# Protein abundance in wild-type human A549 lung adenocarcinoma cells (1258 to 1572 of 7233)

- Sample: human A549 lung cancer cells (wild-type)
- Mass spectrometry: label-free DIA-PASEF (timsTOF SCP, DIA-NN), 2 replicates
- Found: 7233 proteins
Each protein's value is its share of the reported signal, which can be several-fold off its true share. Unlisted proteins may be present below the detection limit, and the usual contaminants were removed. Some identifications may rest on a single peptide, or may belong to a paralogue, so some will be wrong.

| Symbol | Protein name | Abundance (%) | Seen in |
| --- | --- | --- | --- |
| TMEM70 | Transmembrane protein 70, mitochondrial | 0.017 | 2/2 |
| PSMD9 | 26S proteasome non-ATPase regulatory subunit 9 | 0.017 | 2/2 |
| NME4 | Nucleoside diphosphate kinase, mitochondrial | 0.017 | 2/2 |
| NME3 | Nucleoside diphosphate kinase 3 | 0.017 | 2/2 |
| SGPL1 | Sphingosine-1-phosphate lyase 1 | 0.017 | 2/2 |
| MTCH1 | Mitochondrial carrier homolog 1 | 0.017 | 2/2 |
| HMGB2 | High mobility group protein B2 | 0.017 | 2/2 |
| PCNP | PEST proteolytic signal-containing nuclear protein | 0.017 | 2/2 |
| GOLT1B | Vesicle transport protein GOT1B | 0.017 | 2/2 |
| SRP72 | Signal recognition particle subunit SRP72 | 0.017 | 2/2 |
| SERPINB6 | Serpin B6 | 0.017 | 2/2 |
| PRPSAP1 | Phosphoribosyl pyrophosphate synthase-associated protein 1 | 0.017 | 2/2 |
| GBF1 | Golgi-specific brefeldin A-resistance guanine nucleotide exchange factor 1 | 0.017 | 2/2 |
| MRPL41 | Large ribosomal subunit protein mL41 | 0.017 | 2/2 |
| DNM1 | Dynamin-1 | 0.017 | 2/2 |
| MTX2 | Metaxin-2 | 0.017 | 2/2 |
| PPP1R7 | Protein phosphatase 1 regulatory subunit 7 | 0.017 | 2/2 |
| SLC26A6 | Solute carrier family 26 member 6 | 0.017 | 2/2 |
| ELOC | Elongin-C | 0.017 | 2/2 |
| LACTB | Serine beta-lactamase-like protein LACTB, mitochondrial | 0.017 | 2/2 |
| GALK1 | Galactokinase | 0.017 | 2/2 |
| CD109 | CD109 antigen | 0.017 | 2/2 |
| ATP6V1A | V-type proton ATPase catalytic subunit A | 0.017 | 2/2 |
| PTPRK | Receptor-type tyrosine-protein phosphatase kappa | 0.017 | 2/2 |
| HM13 | Signal peptide peptidase | 0.017 | 2/2 |
| NT5C2 | Cytosolic purine 5'-nucleotidase | 0.017 | 2/2 |
| CLINT1 | Clathrin interactor 1 | 0.017 | 2/2 |
| SF3B2 | Splicing factor 3B subunit 2 | 0.017 | 2/2 |
| CUL4B | Cullin-4B | 0.017 | 2/2 |
| RPL37A | Large ribosomal subunit protein eL43 | 0.017 | 2/2 |
| VTA1 | Vacuolar protein sorting-associated protein VTA1 homolog | 0.017 | 2/2 |
| TTLL8 | Protein monoglycylase TTLL8 | 0.017 | 1/2 |
| RECQL | ATP-dependent DNA helicase Q1 | 0.017 | 2/2 |
| NDUFB3 | NADH dehydrogenase [ubiquinone] 1 beta subcomplex subunit 3 | 0.017 | 2/2 |
| KLC1 | Kinesin light chain 1 | 0.017 | 2/2 |
| OSBP | Oxysterol-binding protein 1 | 0.017 | 2/2 |
| TLN2 | Talin-2 | 0.017 | 2/2 |
| OSM | Oncostatin-M | 0.016 | 2/2 |
| SNRPD2 | Small nuclear ribonucleoprotein Sm D2 | 0.016 | 2/2 |
| PKP4 | Plakophilin-4 | 0.016 | 2/2 |
| TMPO | Lamina-associated polypeptide 2, isoforms beta/gamma | 0.016 | 2/2 |
| PFDN2 | Prefoldin subunit 2 | 0.016 | 2/2 |
| CTNNBL1 | Beta-catenin-like protein 1 | 0.016 | 2/2 |
| LUC7L | Putative RNA-binding protein Luc7-like 1 | 0.016 | 2/2 |
| HERC4 | Probable E3 ubiquitin-protein ligase HERC4 | 0.016 | 2/2 |
| SLC25A18 | Mitochondrial glutamate carrier 2 | 0.016 | 2/2 |
| ABHD14B | Putative protein-lysine deacylase ABHD14B | 0.016 | 2/2 |
| PPP1R14A | Protein phosphatase 1 regulatory subunit 14A | 0.016 | 2/2 |
| SF3B1 | Splicing factor 3B subunit 1 | 0.016 | 2/2 |
| RRM1 | Ribonucleoside-diphosphate reductase large subunit | 0.016 | 2/2 |
| FAF2 | FAS-associated factor 2 | 0.016 | 2/2 |
| PGM2L1 | Glucose 1,6-bisphosphate synthase | 0.016 | 2/2 |
| SF3B3 | Splicing factor 3B subunit 3 | 0.016 | 2/2 |
| EIF2AK2 | Interferon-induced, double-stranded RNA-activated protein kinase | 0.016 | 2/2 |
| COG5 | Conserved oligomeric Golgi complex subunit 5 | 0.016 | 2/2 |
| FKBP9 | Peptidyl-prolyl cis-trans isomerase FKBP9 | 0.016 | 2/2 |
| COX7A2L | Cytochrome c oxidase subunit 7A2-like, mitochondrial | 0.016 | 2/2 |
| TPD52 | Tumor protein D52 | 0.016 | 2/2 |
| HNRNPUL1 | Heterogeneous nuclear ribonucleoprotein U-like protein 1 | 0.016 | 2/2 |
| EIF5B | Eukaryotic translation initiation factor 5B | 0.016 | 2/2 |
| PFKL | ATP-dependent 6-phosphofructokinase, liver type | 0.016 | 2/2 |
| MRPL11 | Large ribosomal subunit protein uL11m | 0.016 | 2/2 |
| TUBG1 | Tubulin gamma-1 chain | 0.016 | 2/2 |
| MAP7 | Ensconsin | 0.016 | 2/2 |
| CTSA | Lysosomal protective protein | 0.016 | 2/2 |
| PHPT1 | 14 kDa phosphohistidine phosphatase | 0.016 | 2/2 |
| ELOVL1 | Very long chain fatty acid elongase 1 | 0.016 | 2/2 |
| MRPS18B | Small ribosomal subunit protein mS40 | 0.016 | 2/2 |
| CNN3 | Calponin-3 | 0.016 | 2/2 |
| CCDC186 | Coiled-coil domain-containing protein 186 | 0.016 | 2/2 |
| SRSF9 | Serine/arginine-rich splicing factor 9 | 0.016 | 2/2 |
| CAPRIN1 | Caprin-1 | 0.016 | 2/2 |
| MAGT1 | Dolichyl-diphosphooligosaccharide--protein glycosyltransferase subunit MAGT1 | 0.016 | 2/2 |
| MRPL58 | Large ribosomal subunit protein mL62 | 0.016 | 2/2 |
| PTGES3 | Prostaglandin E synthase 3 | 0.016 | 2/2 |
| LCLAT1 | Lysocardiolipin acyltransferase 1 | 0.016 | 2/2 |
| RANGAP1 | Ran GTPase-activating protein 1 | 0.016 | 2/2 |
| RPLP2 | Large ribosomal subunit protein P2 | 0.016 | 2/2 |
| TNS3 | Tensin-3 | 0.016 | 2/2 |
| ZNF302 | Zinc finger protein 302 | 0.016 | 1/2 |
| CRAT | Carnitine O-acetyltransferase | 0.016 | 2/2 |
| PALLD | Palladin | 0.016 | 2/2 |
| HOOK3 | Protein Hook homolog 3 | 0.016 | 2/2 |
| WDHD1 | WD repeat and HMG-box DNA-binding protein 1 | 0.016 | 2/2 |
| STRBP | Spermatid perinuclear RNA-binding protein | 0.016 | 2/2 |
| KHSRP | Far upstream element-binding protein 2 | 0.016 | 2/2 |
| APPL1 | DCC-interacting protein 13-alpha | 0.016 | 2/2 |
| NPLOC4 | Nuclear protein localization protein 4 homolog | 0.016 | 2/2 |
| DUSP23 | Dual specificity protein phosphatase 23 | 0.016 | 2/2 |
| MAGI3 | Membrane-associated guanylate kinase, WW and PDZ domain-containing protein 3 | 0.016 | 2/2 |
| SHMT1 | Serine hydroxymethyltransferase, cytosolic | 0.016 | 2/2 |
| DDAH2 | Putative hydrolase DDAH2 | 0.016 | 2/2 |
| PC | Pyruvate carboxylase, mitochondrial | 0.016 | 2/2 |
| NDUFS3 | NADH dehydrogenase [ubiquinone] iron-sulfur protein 3, mitochondrial | 0.016 | 2/2 |
| ACOT2 | Acyl-coenzyme A thioesterase 2, mitochondrial | 0.016 | 2/2 |
| CPOX | Oxygen-dependent coproporphyrinogen-III oxidase, mitochondrial | 0.016 | 2/2 |
| CAPG | Macrophage-capping protein | 0.016 | 2/2 |
| CNP | 2',3'-cyclic-nucleotide 3'-phosphodiesterase | 0.016 | 2/2 |
| MOB4 | MOB-like protein phocein | 0.016 | 2/2 |
| FANCI | Fanconi anemia group I protein | 0.016 | 2/2 |
| OGFRL1 | Opioid growth factor receptor-like protein 1 | 0.016 | 2/2 |
| SERPINB9 | Serpin B9 | 0.016 | 2/2 |
| SF3B6 | Splicing factor 3B subunit 6 | 0.016 | 2/2 |
| IDH2 | Isocitrate dehydrogenase [NADP], mitochondrial | 0.016 | 2/2 |
| ATXN2L | Ataxin-2-like protein | 0.016 | 2/2 |
| DHX57 | Putative ATP-dependent RNA helicase DHX57 | 0.016 | 2/2 |
| RETSAT | All-trans-retinol 13,14-reductase | 0.016 | 2/2 |
| TMBIM1 | Protein lifeguard 3 | 0.016 | 2/2 |
| PITPNB | Phosphatidylinositol transfer protein beta isoform | 0.016 | 2/2 |
| MPST | 3-mercaptopyruvate sulfurtransferase | 0.016 | 2/2 |
| DDX6 | Probable ATP-dependent RNA helicase DDX6 | 0.016 | 2/2 |
| C4B | Complement C4-B | 0.016 | 2/2 |
| COASY | Bifunctional coenzyme A synthase | 0.016 | 2/2 |
| HDLBP | Vigilin | 0.015 | 2/2 |
| RTRAF | RNA transcription, translation and transport factor protein | 0.015 | 2/2 |
| TFB2M | Dimethyladenosine transferase 2, mitochondrial | 0.015 | 2/2 |
| PAIP1 | Polyadenylate-binding protein-interacting protein 1 | 0.015 | 2/2 |
| DAP3 | Small ribosomal subunit protein mS29 | 0.015 | 2/2 |
| ZC3HAV1 | Zinc finger CCCH-type antiviral protein 1 | 0.015 | 2/2 |
| RBM4B | RNA-binding protein 4B | 0.015 | 2/2 |
| CLASP2 | CLIP-associating protein 2 | 0.015 | 2/2 |
| MRPS16 | Small ribosomal subunit protein bS16m | 0.015 | 2/2 |
| DDX42 | ATP-dependent RNA helicase DDX42 | 0.015 | 2/2 |
| NSDHL | Sterol-4-alpha-carboxylate 3-dehydrogenase, decarboxylating | 0.015 | 2/2 |
| NAE1 | NEDD8-activating enzyme E1 regulatory subunit | 0.015 | 2/2 |
| TMEM230 | Transmembrane protein 230 | 0.015 | 2/2 |
| LAMC1 | Laminin subunit gamma-1 | 0.015 | 2/2 |
| CDS2 | Phosphatidate cytidylyltransferase 2 | 0.015 | 2/2 |
| TMEM160 | Transmembrane protein 160 | 0.015 | 2/2 |
| GNG12 | Guanine nucleotide-binding protein G(I)/G(S)/G(O) subunit gamma-12 | 0.015 | 2/2 |
| DDX5 | Probable ATP-dependent RNA helicase DDX5 | 0.015 | 2/2 |
| MPDU1 | Mannose-P-dolichol utilization defect 1 protein | 0.015 | 2/2 |
| IMPA1 | Inositol monophosphatase 1 | 0.015 | 2/2 |
| ANKHD1 | Ankyrin repeat and KH domain-containing protein 1 | 0.015 | 2/2 |
| IDE | Insulin-degrading enzyme | 0.015 | 2/2 |
| ME3 | NADP-dependent malic enzyme, mitochondrial | 0.015 | 2/2 |
| ALYREF | THO complex subunit 4 | 0.015 | 2/2 |
| DUSP19 | Dual specificity protein phosphatase 19 | 0.015 | 2/2 |
| SNU13 | NHP2-like protein 1 | 0.015 | 2/2 |
| HMGA1 | High mobility group protein HMG-I/HMG-Y | 0.015 | 2/2 |
| PPP1CC | Serine/threonine-protein phosphatase PP1-gamma catalytic subunit | 0.015 | 2/2 |
| RHOG | Rho-related GTP-binding protein RhoG | 0.015 | 2/2 |
| SMS | Spermine synthase | 0.015 | 2/2 |
| UQCRFS1 | Cytochrome b-c1 complex subunit Rieske, mitochondrial | 0.015 | 2/2 |
| SLC25A10 | Mitochondrial dicarboxylate carrier | 0.015 | 2/2 |
| RALGAPB | Ral GTPase-activating protein subunit beta | 0.015 | 2/2 |
| SLC7A1 | High affinity cationic amino acid transporter 1 | 0.015 | 2/2 |
| MAP2K6 | Dual specificity mitogen-activated protein kinase kinase 6 | 0.015 | 2/2 |
| ETHE1 | Persulfide dioxygenase ETHE1, mitochondrial | 0.015 | 2/2 |
| SH3GL1 | Endophilin-A2 | 0.015 | 2/2 |
| ABCB10 | ATP-binding cassette sub-family B member 10, mitochondrial | 0.015 | 2/2 |
| ADD1 | Alpha-adducin | 0.015 | 2/2 |
| EIF3H | Eukaryotic translation initiation factor 3 subunit H | 0.015 | 2/2 |
| TMEM205 | Transmembrane protein 205 | 0.015 | 2/2 |
| SRP54 | Signal recognition particle subunit SRP54 | 0.015 | 2/2 |
| HDHD5 | Haloacid dehalogenase-like hydrolase domain-containing 5 | 0.015 | 2/2 |
| SPTBN2 | Spectrin beta chain, non-erythrocytic 2 | 0.015 | 2/2 |
| PACSIN2 | Protein kinase C and casein kinase substrate in neurons protein 2 | 0.015 | 2/2 |
| STIM1 | Stromal interaction molecule 1 | 0.015 | 2/2 |
| VASP | Vasodilator-stimulated phosphoprotein | 0.015 | 2/2 |
| FIGNL1 | Fidgetin-like protein 1 | 0.015 | 1/2 |
| GALNT7 | N-acetylgalactosaminyltransferase 7 | 0.015 | 2/2 |
| SCRIB | Protein scribble homolog | 0.015 | 2/2 |
| APEH | Acylamino-acid-releasing enzyme | 0.015 | 2/2 |
| CRKL | Crk-like protein | 0.015 | 2/2 |
| RRAS | Ras-related protein R-Ras | 0.015 | 2/2 |
| NIPSNAP3A | Protein NipSnap homolog 3A | 0.015 | 2/2 |
| PLP2 | Proteolipid protein 2 | 0.015 | 2/2 |
| PTRHD1 | Putative peptidyl-tRNA hydrolase PTRHD1 | 0.015 | 2/2 |
| SP100 | Nuclear autoantigen Sp-100 | 0.015 | 2/2 |
| NCOA1 | Nuclear receptor coactivator 1 | 0.015 | 2/2 |
| FAM3C | Protein FAM3C | 0.015 | 2/2 |
| AKR1E2 | 1,5-anhydro-D-fructose reductase | 0.015 | 1/2 |
| SH3BP4 | SH3 domain-binding protein 4 | 0.015 | 2/2 |
| INF2 | Inverted formin-2 | 0.015 | 2/2 |
| SNRPF | Small nuclear ribonucleoprotein F | 0.015 | 2/2 |
| CYSTM1 | Cysteine-rich and transmembrane domain-containing protein 1 | 0.015 | 2/2 |
| PAFAH1B2 | Platelet-activating factor acetylhydrolase IB subunit alpha2 | 0.015 | 2/2 |
| ABCF2 | ATP-binding cassette sub-family F member 2 | 0.015 | 2/2 |
| AP1B1 | AP-1 complex subunit beta-1 | 0.015 | 2/2 |
| RBM39 | RNA-binding protein 39 | 0.015 | 2/2 |
| EGFR | Epidermal growth factor receptor | 0.015 | 2/2 |
| HMOX2 | Heme oxygenase 2 | 0.015 | 2/2 |
| HDDC2 | 5'-deoxynucleotidase HDDC2 | 0.015 | 2/2 |
| PDHX | Pyruvate dehydrogenase protein X component, mitochondrial | 0.015 | 2/2 |
| EMC3 | ER membrane protein complex subunit 3 | 0.015 | 2/2 |
| TRIM25 | E3 ubiquitin/ISG15 ligase TRIM25 | 0.015 | 2/2 |
| IPO4 | Importin-4 | 0.015 | 2/2 |
| MCM3 | DNA replication licensing factor MCM3 | 0.015 | 2/2 |
| PPP2R2A | Serine/threonine-protein phosphatase 2A 55 kDa regulatory subunit B alpha isoform | 0.015 | 2/2 |
| MTX1 | Metaxin-1 | 0.015 | 2/2 |
| NLE1 | Notchless protein homolog 1 | 0.015 | 2/2 |
| DUT | Deoxyuridine 5'-triphosphate nucleotidohydrolase, mitochondrial | 0.015 | 2/2 |
| SYTL2 | Synaptotagmin-like protein 2 | 0.015 | 2/2 |
| DGUOK | Deoxyguanosine kinase, mitochondrial | 0.015 | 2/2 |
| VBP1 | Prefoldin subunit 3 | 0.015 | 2/2 |
| HEBP2 | Heme-binding protein 2 | 0.015 | 2/2 |
| DNM1L | Dynamin-1-like protein | 0.015 | 2/2 |
| GLO1 | Lactoylglutathione lyase | 0.015 | 2/2 |
| HUWE1 | E3 ubiquitin-protein ligase HUWE1 | 0.015 | 2/2 |
| SRC | Proto-oncogene tyrosine-protein kinase Src | 0.015 | 2/2 |
| G3BP2 | Ras GTPase-activating protein-binding protein 2 | 0.015 | 2/2 |
| TBRG4 | FAST kinase domain-containing protein 4 | 0.015 | 2/2 |
| DNAJC7 | DnaJ homolog subfamily C member 7 | 0.015 | 2/2 |
| RAB5B | Ras-related protein Rab-5B | 0.015 | 2/2 |
| NDUFC2 | NADH dehydrogenase [ubiquinone] 1 subunit C2 | 0.014 | 2/2 |
| MRPL27 | Large ribosomal subunit protein bL27m | 0.014 | 2/2 |
| SNX5 | Sorting nexin-5 | 0.014 | 2/2 |
| TMEM109 | Voltage-gated monoatomic cation channel TMEM109 | 0.014 | 2/2 |
| DIAPH1 | Protein diaphanous homolog 1 | 0.014 | 2/2 |
| TRMT10C | tRNA methyltransferase 10 homolog C | 0.014 | 2/2 |
| DDX19A | ATP-dependent RNA helicase DDX19A | 0.014 | 2/2 |
| BROX | BRO1 domain-containing protein BROX | 0.014 | 2/2 |
| HNRNPAB | Heterogeneous nuclear ribonucleoprotein A/B | 0.014 | 2/2 |
| CKAP5 | Cytoskeleton-associated protein 5 | 0.014 | 2/2 |
| SWAP70 | Switch-associated protein 70 | 0.014 | 2/2 |
| PRKAG1 | 5'-AMP-activated protein kinase subunit gamma-1 | 0.014 | 2/2 |
| ALDH18A1 | Delta-1-pyrroline-5-carboxylate synthase | 0.014 | 2/2 |
| IGBP1 | Immunoglobulin-binding protein 1 | 0.014 | 2/2 |
| DCTN1 | Dynactin subunit 1 | 0.014 | 2/2 |
| RALY | RNA-binding protein Raly | 0.014 | 2/2 |
| AP1M1 | AP-1 complex subunit mu-1 | 0.014 | 2/2 |
| CEP112 | Centrosomal protein of 112 kDa | 0.014 | 2/2 |
| TSFM | Elongation factor Ts, mitochondrial | 0.014 | 2/2 |
| NAA25 | N-alpha-acetyltransferase 25, NatB auxiliary subunit | 0.014 | 2/2 |
| PPIP5K2 | Inositol hexakisphosphate and diphosphoinositol-pentakisphosphate kinase 2 | 0.014 | 2/2 |
| PCBP3 | Poly(rC)-binding protein 3 | 0.014 | 2/2 |
| RRBP1 | Ribosome-binding protein 1 | 0.014 | 2/2 |
| DCTN3 | Dynactin subunit 3 | 0.014 | 2/2 |
| COPS5 | COP9 signalosome complex subunit 5 | 0.014 | 2/2 |
| NDUFS8 | NADH dehydrogenase [ubiquinone] iron-sulfur protein 8, mitochondrial | 0.014 | 2/2 |
| PSMD14 | 26S proteasome non-ATPase regulatory subunit 14 | 0.014 | 2/2 |
| ZNF638 | Zinc finger protein 638 | 0.014 | 2/2 |
| COPS3 | COP9 signalosome complex subunit 3 | 0.014 | 2/2 |
| MYG1 | MYG1 exonuclease | 0.014 | 2/2 |
| CTNND1 | Catenin delta-1 | 0.014 | 2/2 |
| NDUFA7 | NADH dehydrogenase [ubiquinone] 1 alpha subcomplex subunit 7 | 0.014 | 2/2 |
| SLC25A22 | Mitochondrial glutamate carrier 1 | 0.014 | 2/2 |
| FBLN1 | Fibulin-1 | 0.014 | 2/2 |
| SUCLA2 | Succinate--CoA ligase [ADP-forming] subunit beta, mitochondrial | 0.014 | 2/2 |
| SNRPC | U1 small nuclear ribonucleoprotein C | 0.014 | 2/2 |
| LRRC47 | Leucine-rich repeat-containing protein 47 | 0.014 | 2/2 |
| DNAJC11 | DnaJ homolog subfamily C member 11 | 0.014 | 2/2 |
| RASSF2 | Ras association domain-containing protein 2 | 0.014 | 2/2 |
| CUTC | Copper homeostasis protein cutC homolog | 0.014 | 2/2 |
| MRPL22 | Large ribosomal subunit protein uL22m | 0.014 | 2/2 |
| AKR7A2 | Aflatoxin B1 aldehyde reductase member 2 | 0.014 | 2/2 |
| SCRN2 | Secernin-2 | 0.014 | 2/2 |
| EXOC2 | Exocyst complex component 2 | 0.014 | 2/2 |
| ERGIC3 | Endoplasmic reticulum-Golgi intermediate compartment protein 3 | 0.014 | 2/2 |
| HADH | Hydroxyacyl-coenzyme A dehydrogenase, mitochondrial | 0.014 | 2/2 |
| AKAP12 | A-kinase anchor protein 12 | 0.014 | 2/2 |
| SPTLC1 | Serine palmitoyltransferase 1 | 0.014 | 2/2 |
| TXNDC12 | Thioredoxin domain-containing protein 12 | 0.014 | 2/2 |
| VTI1A | Vesicle transport through interaction with t-SNAREs homolog 1A | 0.014 | 2/2 |
| PDAP1 | 28 kDa heat- and acid-stable phosphoprotein | 0.014 | 2/2 |
| PAXX | Protein PAXX | 0.014 | 2/2 |
| MCU | Calcium uniporter protein, mitochondrial | 0.014 | 2/2 |
| DARS2 | Aspartate--tRNA ligase, mitochondrial | 0.014 | 2/2 |
| PSMB7 | Proteasome subunit beta type-7 | 0.014 | 2/2 |
| NDUFS7 | NADH dehydrogenase [ubiquinone] iron-sulfur protein 7, mitochondrial | 0.014 | 2/2 |
| MMGT1 | ER membrane protein complex subunit 5 | 0.014 | 2/2 |
| DLAT | Dihydrolipoyllysine-residue acetyltransferase component of pyruvate dehydrogenase complex, mitochondrial | 0.014 | 2/2 |
| CNPY2 | Protein canopy homolog 2 | 0.014 | 2/2 |
| PAK4 | Serine/threonine-protein kinase PAK 4 | 0.014 | 2/2 |
| SORL1 | Sortilin-related receptor | 0.014 | 2/2 |
| COX7A2 | Cytochrome c oxidase subunit 7A2, mitochondrial | 0.014 | 2/2 |
| RDH11 | Retinol dehydrogenase 11 | 0.014 | 2/2 |
| ARFGAP1 | ADP-ribosylation factor GTPase-activating protein 1 | 0.014 | 2/2 |
| BAD | Bcl2-associated agonist of cell death | 0.014 | 2/2 |
| PSMD5 | 26S proteasome non-ATPase regulatory subunit 5 | 0.014 | 2/2 |
| FIS1 | Mitochondrial fission 1 protein | 0.014 | 2/2 |
| MT-CO2 | Cytochrome c oxidase subunit 2 | 0.014 | 2/2 |
| SRP14 | Signal recognition particle 14 kDa protein | 0.014 | 2/2 |
| THRAP3 | Thyroid hormone receptor-associated protein 3 | 0.014 | 2/2 |
| XPNPEP1 | Xaa-Pro aminopeptidase 1 | 0.014 | 2/2 |
| NOMO2 | BOS complex subunit NOMO2 | 0.014 | 2/2 |
| BAG6 | Large proline-rich protein BAG6 | 0.014 | 2/2 |
| SYNE2 | Nesprin-2 | 0.014 | 2/2 |
| TTC3 | E3 ubiquitin-protein ligase TTC3 | 0.014 | 2/2 |
| HSDL2 | Hydroxysteroid dehydrogenase-like protein 2 | 0.014 | 2/2 |
| STBD1 | Starch-binding domain-containing protein 1 | 0.014 | 2/2 |
| SNX1 | Sorting nexin-1 | 0.014 | 2/2 |
| NDUFB8 | NADH dehydrogenase [ubiquinone] 1 beta subcomplex subunit 8, mitochondrial | 0.014 | 2/2 |
| CAT | Catalase | 0.014 | 2/2 |
| PALS2 | Protein PALS2 | 0.014 | 2/2 |
| PRPS1L1 | Ribose-phosphate pyrophosphokinase 3 | 0.014 | 2/2 |
| TTLL12 | Tubulin--tyrosine ligase-like protein 12 | 0.014 | 2/2 |
| DNAJB1 | DnaJ homolog subfamily B member 1 | 0.014 | 2/2 |
| UBQLN2 | Ubiquilin-2 | 0.014 | 2/2 |
| CMBL | Carboxymethylenebutenolidase homolog | 0.014 | 2/2 |
| PREP | Prolyl endopeptidase | 0.014 | 2/2 |
| MARCKS | Myristoylated alanine-rich C-kinase substrate | 0.014 | 2/2 |
| SUMF2 | Inactive C-alpha-formylglycine-generating enzyme 2 | 0.014 | 2/2 |
| LNPEP | Leucyl-cystinyl aminopeptidase | 0.014 | 2/2 |
| SAMM50 | Sorting and assembly machinery component 50 homolog | 0.013 | 2/2 |
| FAHD2B | Oxaloacetate tautomerase FAHD2B, mitochondrial | 0.013 | 2/2 |
| MT-ATP8 | ATP synthase F(0) complex subunit 8 | 0.013 | 2/2 |
| MAPK3 | Mitogen-activated protein kinase 3 | 0.013 | 2/2 |
| NDUFS4 | NADH dehydrogenase [ubiquinone] iron-sulfur protein 4, mitochondrial | 0.013 | 2/2 |
| PTPN1 | Tyrosine-protein phosphatase non-receptor type 1 | 0.013 | 2/2 |
| NOMO1 | BOS complex subunit NOMO1 | 0.013 | 2/2 |
| SNX4 | Sorting nexin-4 | 0.013 | 2/2 |
| ELAVL1 | ELAV-like protein 1 | 0.013 | 2/2 |
| MYT1 | Myelin transcription factor 1 | 0.013 | 2/2 |
| STXBP3 | Syntaxin-binding protein 3 | 0.013 | 2/2 |
| PTP4A2 | Protein tyrosine phosphatase type IVA 2 | 0.013 | 2/2 |
| HRAS | GTPase HRas | 0.013 | 2/2 |
| CCDC6 | Coiled-coil domain-containing protein 6 | 0.013 | 2/2 |
| CYFIP1 | Cytoplasmic FMR1-interacting protein 1 | 0.013 | 2/2 |
| CHMP4A | Charged multivesicular body protein 4a | 0.013 | 2/2 |
| SUPV3L1 | ATP-dependent RNA helicase SUPV3L1, mitochondrial | 0.013 | 2/2 |
| OSGEP | tRNA N6-adenosine threonylcarbamoyltransferase | 0.013 | 2/2 |
| TEX264 | Testis-expressed protein 264 | 0.013 | 2/2 |
| TST | Thiosulfate sulfurtransferase | 0.013 | 2/2 |